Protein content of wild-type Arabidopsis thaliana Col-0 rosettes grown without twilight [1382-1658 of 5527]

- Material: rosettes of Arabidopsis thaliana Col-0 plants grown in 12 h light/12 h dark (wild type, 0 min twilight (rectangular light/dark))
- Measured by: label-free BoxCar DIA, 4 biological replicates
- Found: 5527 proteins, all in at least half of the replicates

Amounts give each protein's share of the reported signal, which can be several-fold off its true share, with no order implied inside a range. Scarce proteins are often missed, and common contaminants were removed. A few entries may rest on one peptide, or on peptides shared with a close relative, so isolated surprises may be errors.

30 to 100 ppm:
- AATP1 ADP,ATP carrier protein 1, chloroplastic
- ABC1K3 Protein ACTIVITY OF BC1 COMPLEX KINASE 3, chloroplastic
- ABC1K8 Protein ACTIVITY OF BC1 COMPLEX KINASE 8, chloroplastic
- ABCB25 ABC transporter B family member 25, mitochondrial
- ABCB28 ABC transporter B family member 28
- ABCI6 ABC transporter I family member 6, chloroplastic
- ABCI7 Protein ABCI7, chloroplastic
- ACCT2 Acetyl-CoA acetyltransferase 2
- ACLB-1 ATP-citrate synthase beta chain protein 1
- ADF2 Actin-depolymerizing factor 2
- ADK2 Adenylate kinase 3
- AHA11 ATPase 11, plasma membrane-type
- AHASS1 Acetolactate synthase small subunit 1, chloroplastic
- AKHSDH1 Bifunctional aspartokinase/homoserine dehydrogenase 1, chloroplastic
- ALDH10A8 Aminoaldehyde dehydrogenase ALDH10A8, chloroplastic
- ALDH12A1 Delta-1-pyrroline-5-carboxylate dehydrogenase 12A1, mitochondrial
- ALDH2B7 Aldehyde dehydrogenase family 2 member B7, mitochondrial
- AMC4 Metacaspase-4
- ANN4 Annexin D4
- APF2 Aspartyl protease family protein 2
- APM1 Aminopeptidase M1
- APR2 5'-adenylylsulfate reductase 2, chloroplastic
- ARASP Membrane metalloprotease ARASP, chloroplastic
- ARF3 ADP-ribosylation factor 3
- ARL8A ADP-ribosylation factor-like protein 8a
- ASPG1 Protein ASPARTIC PROTEASE IN GUARD CELL 1
- AT1G03220.1 Eukaryotic aspartyl protease family protein
- At1g07440 Tropinone reductase homolog At1g07440
- At1g07750 RmlC-like cupins superfamily protein
- AT1G21350 Thioredoxin superfamily protein
- At1g26850 Probable methyltransferase PMT2
- At1g36280 L-Aspartase-like family protein
- At1g44920 transmembrane protein
- AT1G45201.1 triacylglycerol lipase-like 1
- At1g47710 Serpin-ZX
- At1g54220 Dihydrolipoyllysine-residue acetyltransferase component 3 of pyruvate dehydrogenase complex, mitochondrial
- AT1G55450 S-adenosyl-L-methionine-dependent methyltransferases superfamily protein
- At1g60710 Probable aldo-keto reductase 4
- At1g62640 Beta-ketoacyl-[acyl-carrier-protein] synthase III, chloroplastic
- At1g71810 Uncharacterized aarF domain-containing protein kinase At1g71810, chloroplastic
- At1g73110 P-loop containing nucleoside triphosphate hydrolases superfamily protein
- AT2G16660 Major facilitator superfamily protein
- At2g17340 Damage-control phosphatase At2g17340
- At2g29180 transmembrane protein
- At2g30930 Expressed protein
- AT2G35040 AICARFT/IMPCHase bienzyme family protein
- AT2G36885 translation initiation factor
- At3g02770 Putative 4-hydroxy-4-methyl-2-oxoglutarate aldolase 1
- At3g02880 Probable inactive receptor kinase At3g02880
- AT3G04830 Protein prenylyltransferase superfamily protein
- At3g05070 Cwf18 pre-mRNA splicing factor
- At3g13860 Chaperonin CPN60-like 2, mitochondrial
- At3g16530 Lectin-like protein At3g16530
- At3g20680 plant/protein (DUF1995)
- At3g20790 NAD(P)-binding Rossmann-fold superfamily protein
- At3g28220 TRAF-like family protein
- At3g46630 DCL protein (DUF3223)
- AT3G47800.1 Galactose mutarotase-like superfamily protein
- AT3G48720.1 HXXXD-type acyl-transferase family protein
- AT3G53990.1 Adenine nucleotide alpha hydrolases-like superfamily protein
- AT3G55200.1 Cleavage and polyadenylation specificity factor (CPSF) A subunit protein
- At3g57050 Cystathionine beta-lyase, chloroplastic
- At4g02580 NADH dehydrogenase [ubiquinone] flavoprotein 2, mitochondrial
- At4g13200 Uncharacterized protein At4g13200, chloroplastic
- At4g13780 Methionine--tRNA ligase, cytoplasmic
- AT4G14420.1 HR-like lesion-inducing protein-like protein
- AT4G17100.1 poly(U)-specific endoribonuclease-B protein
- At4g18440 L-Aspartase-like family protein
- At4g18970 GDSL esterase/lipase At4g18970
- At4g22490 Bifunctional inhibitor/lipid-transfer protein/seed storage 2S albumin superfamily protein
- At4g22690 cytochrome P450%2C family 706%2C subfamily A%2C polypeptide 1
- At4g24930 Thylakoid lumenal 17.9 kDa protein, chloroplastic
- At4g30140 GDSL esterase/lipase At4g30140
- AT4G30330 Small nuclear ribonucleoprotein family protein
- At4g34950 Major facilitator superfamily protein
- At4g37300 maternal effect embryo arrest 59
- At4g37550 Acetamidase/Formamidase family protein
- AT4G39150 DNAJ heat shock N-terminal domain-containing protein
- At4g39760 Putative F-box/kelch-repeat protein At4g39760
- At5g01750 Protein LURP-one-related 15
- AT5G03880.1 Thioredoxin family protein
- At5g08180 H/ACA ribonucleoprotein complex subunit 2-like protein
- At5g08530 NADH dehydrogenase [ubiquinone] flavoprotein 1, mitochondrial
- AT5G08570.1 Pyruvate kinase family protein
- At5g16590 Probable inactive receptor kinase At5g16590
- At5g19140 aluminum induced protein with YGL and LRDR motifs
- At5g26710 Glutamate--tRNA ligase, cytoplasmic
- AT5G37360.1 LOW protein
- AT5G38530.1 tryptophan synthase beta type 2
- AT5G41970.1 Metal-dependent protein hydrolase
- AT5G45220 Disease resistance protein (TIR-NBS-LRR class) family
- At5g45950 GDSL esterase/lipase At5g45950
- At5g47190 Large ribosomal subunit protein bL19cy
- AT5G48790 LOW PSII ACCUMULATION protein (DUF1995)
- At5g59250 D-xylose-proton symporter-like 3, chloroplastic
- AT5G63060.1 Sec14p-like phosphatidylinositol transfer family protein
- At5g66470 GTPase ERA-like, chloroplastic
- ATHX Thioredoxin X, chloroplastic
- ATJ3 Chaperone protein dnaJ 3
- BAM3 Beta-amylase 3, chloroplastic
- BFRUCT4 Acid beta-fructofuranosidase 4, vacuolar
- BIG3 Brefeldin A-inhibited guanine nucleotide-exchange protein 3
- BIG5 Brefeldin A-inhibited guanine nucleotide-exchange protein 5
- BXL7 Probable beta-D-xylosidase 7
- CBR2 NADH-cytochrome b5 reductase-like protein
- CBSX3 CBS domain-containing protein CBSX3, mitochondrial
- CCT4 T-complex protein 1 subunit delta
- CHC1 Clathrin heavy chain 1
- CHX16 Cation/H(+) antiporter 16
- CLPB3 Chaperone protein ClpB3, chloroplastic
- CLPD Chaperone protein ClpD, chloroplastic
- COX5B-1 Cytochrome c oxidase subunit 5b-1, mitochondrial
- CP12-1 Calvin cycle protein CP12-1, chloroplastic
- CRT2 Calreticulin-2
- CSD1 Superoxide dismutase [Cu-Zn] 1
- CYP19-3 Peptidyl-prolyl cis-trans isomerase CYP19-3
- CYP20-1 Peptidyl-prolyl cis-trans isomerase CYP20-1
- CYP84A1 Cytochrome P450 84A1
- CYP97B3 Cytochrome P450 97B3, chloroplastic
- CYP97C1 Carotene epsilon-monooxygenase, chloroplastic
- DAAT D-amino-acid transaminase, chloroplastic
- DBP Remorin
- DEGP5 Protease Do-like 5, chloroplastic
- DHAR2 Glutathione S-transferase DHAR2
- DIR19/DIR7 Dirigent protein 19
- DPE1 4-alpha-glucanotransferase DPE1, chloroplastic/amyloplastic
- DRG1 Developmentally-regulated G-protein 1
- DSP4 Phosphoglucan phosphatase DSP4, chloroplastic
- EGY1 Probable zinc metalloprotease EGY1, chloroplastic
- EIF(ISO)4G1 Eukaryotic translation initiation factor isoform 4G-1
- EMB1144 Chorismate synthase, chloroplastic
- EMB2369 Leucine--tRNA ligase, chloroplastic/mitochondrial
- FBA4 Fructose-bisphosphate aldolase 4, cytosolic
- FC2 Ferrochelatase-2, chloroplastic
- FKBP17-1 Peptidyl-prolyl cis-trans isomerase FKBP17-1, chloroplastic
- FLU Protein FLUORESCENT IN BLUE LIGHT, chloroplastic
- FPS1 Farnesyl pyrophosphate synthase 1, mitochondrial
- G6PD1 Glucose-6-phosphate 1-dehydrogenase 1, chloroplastic
- GAL1 Galactokinase
- GAPC1 Glyceraldehyde-3-phosphate dehydrogenase GAPC1, cytosolic
- GASA1 Gibberellin-regulated protein 1
- GATA Glutamyl-tRNA(Gln) amidotransferase subunit A, chloroplastic/mitochondrial
- GDI2 Guanosine nucleotide diphosphate dissociation inhibitor 2
- GER2 Putative GDP-L-fucose synthase 2
- GGAT2 Glutamate--glyoxylate aminotransferase 2
- GGCT2;3 Gamma-glutamylcyclotransferase 2-3
- GLN1-1 Glutamine synthetase cytosolic isozyme 1-1
- GLT1 Glutamate synthase 1 [NADH], chloroplastic
- GSH1 Glutamate--cysteine ligase, chloroplastic
- GUN4 Tetrapyrrole-binding protein, chloroplastic
- HISN1B ATP phosphoribosyltransferase 2, chloroplastic
- HTR2 Histone H3.1
- IDH1 Isocitrate dehydrogenase [NAD] regulatory subunit 1, mitochondrial
- IF3-2 Translation initiation factor IF3-2, chloroplastic
- IMDH2 3-isopropylmalate dehydrogenase 2, chloroplastic
- IMPA4 Importin subunit alpha-4
- JAL22 Jacalin-related lectin 22
- JAL34 Jacalin-related lectin 34
- KPNB1 Importin subunit beta-1
- LCKB2 Sphingoid long-chain bases kinase 2, mitochondrial
- LEC Lectin-like protein LEC
- LGALDH L-galactose dehydrogenase
- LHCA6 Photosystem I chlorophyll a/b-binding protein 6, chloroplastic
- LPE1 Protein LOW PHOTOSYNTHETIC EFFICIENCY 1, chloroplastic
- LRX3 Leucine-rich repeat extensin-like protein 3
- LSM3A Sm-like protein LSM3A
- LTPG6 Non-specific lipid transfer protein GPI-anchored 6
- LYM1 LysM domain-containing GPI-anchored protein 1
- MDAR2 Monodehydroascorbate reductase 2
- MES3 Methylesterase 3
- MIND1 Septum site-determining protein minD homolog, chloroplastic
- MIRO1 Mitochondrial Rho GTPase 1
- MMT1 Methionine S-methyltransferase
- MORF8 Multiple organellar RNA editing factor 8, chloroplastic/mitochondrial
- NAA15 N-terminal acetyltransferase A complex auxiliary subunit NAA15
- NAD9 NADH dehydrogenase [ubiquinone] iron-sulfur protein 3
- NAP1;2 Nucleosome assembly protein 1;2
- NAP1;3 Nucleosome assembly protein 1;3
- NAPRT2 Nicotinate phosphoribosyltransferase 2
- ND1 NADH-ubiquinone oxidoreductase chain 1
- NDC1 Alternative NAD(P)H-ubiquinone oxidoreductase C1, chloroplastic/mitochondrial
- ndhK NAD(P)H-quinone oxidoreductase subunit K, chloroplastic
- NMT1 Phosphoethanolamine N-methyltransferase 1
- OASA1 Cysteine synthase 1
- OEP80 Outer envelope protein 80, chloroplastic
- OPR1 12-oxophytodienoate reductase 1
- OTC Ornithine transcarbamylase, chloroplastic
- OVA4 Tryptophan--tRNA ligase, chloroplastic/mitochondrial
- OVA5 Lysine--tRNA ligase, chloroplastic/mitochondrial
- OVA9 Glutamine--tRNA ligase, cytoplasmic
- P67 Pentatricopeptide repeat-containing protein At4g16390, chloroplastic
- PAD2 Proteasome subunit alpha type-7-B
- PAF1 Proteasome subunit alpha type-1-A
- PAF2 Proteasome subunit alpha type-1-B
- PAM68 Protein PAM68, chloroplastic
- PCS1 Glutathione gamma-glutamylcysteinyltransferase 1
- PDIL2-3 Protein disulfide-isomerase 2-3
- PER32 Peroxidase 32
- PGL3 6-phosphogluconolactonase 3, chloroplastic
- PHOT1 Phototropin-1
- PIP2-6 Probable aquaporin PIP2-6
- PK Pyridoxal kinase
- PKP2 Plastidial pyruvate kinase 2
- PME44 Probable pectinesterase/pectinesterase inhibitor 44
- POP2 Gamma-aminobutyrate transaminase POP2, mitochondrial
- PPD1 PsbP domain-containing protein 1, chloroplastic
- PPD2 PsbP domain-containing protein 2, chloroplastic
- PPD3 PsbP domain-containing protein 3, chloroplastic
- PRS4 Ribose-phosphate pyrophosphokinase 4
- PSP Phosphoserine phosphatase, chloroplastic
- PSRP6 Large ribosomal subunit protein cL38
- PTAC10 Protein PLASTID TRANSCRIPTIONALLY ACTIVE 10
- PTAC12 Protein PLASTID TRANSCRIPTIONALLY ACTIVE 12, chloroplastic
- PURA1 Transcription factor Pur-alpha 1
- PYL1 Abscisic acid receptor PYL1
- RABA4A Ras-related protein RABA4a
- RBP47A Polyadenylate-binding protein RBP47A
- RER3 Protein RETICULATA-RELATED 3, chloroplastic
- RH50 DEAD-box ATP-dependent RNA helicase 50
- RPL10AB Large ribosomal subunit protein uL1y
- RPL12C Large ribosomal subunit protein uL11x
- RPL18AC Large ribosomal subunit protein eL20x
- RPL28C Large ribosomal subunit protein eL28y
- RPL35AC Large ribosomal subunit protein eL33y
- RPN2A 26S proteasome non-ATPase regulatory subunit 1 homolog A
- RPN9B 26S proteasome non-ATPase regulatory subunit 13 homolog B
- rpoB DNA-directed RNA polymerase subunit beta
- rpoC2 DNA-directed RNA polymerase subunit beta''
- RPP0B Large ribosomal subunit protein uL10y
- RPP1C Large ribosomal subunit protein P1y
- RPP2D Large ribosomal subunit protein P2w
- RPS11C Small ribosomal subunit protein uS17x
- RPS26A Small ribosomal subunit protein eS26y
- RPS29A Small ribosomal subunit protein uS14z/uS14y/uS14x
- RPS3C Small ribosomal subunit protein uS3x
- RPT1A 26S proteasome regulatory subunit 7 homolog A
- RPT5A 26S proteasome regulatory subunit 6A homolog A
- RPT5B 26S proteasome regulatory subunit 6A homolog B
- RUB1/RUB2 Ubiquitin-NEDD8-like protein RUB1
- SAL1 3'(2'),5'-bisphosphate nucleotidase 1
- SAMC1 S-adenosylmethionine carrier 1, chloroplastic/mitochondrial
- SCAMP3 Secretory carrier-associated membrane protein 3
- SDH1-1 Succinate dehydrogenase [ubiquinone] flavoprotein subunit 1, mitochondrial
- SEC24A Protein transport protein SEC24 A
- SMD1A/SMD1B Small nuclear ribonucleoprotein SmD1a
- SMD3A Small nuclear ribonucleoprotein SmD3a
- SMT1 Cycloartenol-C-24-methyltransferase
- SPP2 Probable sucrose-phosphatase 2
- SSL4 Protein STRICTOSIDINE SYNTHASE-LIKE 4
- SSL9 Protein STRICTOSIDINE SYNTHASE-LIKE 9
- SSU2 3-isopropylmalate dehydratase small subunit 2
- STR1 Thiosulfate/3-mercaptopyruvate sulfurtransferase 1, mitochondrial
- STR11 Rhodanese-like domain-containing protein 11, chloroplastic
- SYP71 Syntaxin-71
- TIC20-V Protein TIC 20-v, chloroplastic
- TIC214 Protein TIC 214
- TIC56 Protein TIC 56, chloroplastic
- TIF3C1 Eukaryotic translation initiation factor 3 subunit C
- TIF3D1 Eukaryotic translation initiation factor 3 subunit D
- TIF4A-2 Eukaryotic initiation factor 4A-2
- TOC75-3 Protein TOC75-3, chloroplastic
- TOM40-1 Mitochondrial import receptor subunit TOM40-1
- TPC1 Two pore calcium channel protein 1
- TSN2 Ribonuclease TUDOR 2
- TUBB4 Tubulin beta-4 chain
- UBA2 Ubiquitin-activating enzyme E1 2
- UBC36 Ubiquitin-conjugating enzyme E2 36
- UCR1-1/UCR1-2 Cytochrome b-c1 complex subunit Rieske-1, mitochondrial
- UGT78D1 Flavonol-3-O-rhamnosyltransferase
- UGT78D2 Flavonol 3-O-glucosyltransferase
- UGT89C1 Flavonol 7-O-rhamnosyltransferase
- VHA-a2 V-type proton ATPase subunit a2
- VHA-c2/VHA-c4 V-type proton ATPase subunit c2
- VHA-F V-type proton ATPase subunit F
- VIK Serine/threonine-protein kinase VIK
- ycf3 Photosystem I assembly protein Ycf3
- YKT61 VAMP-like protein YKT61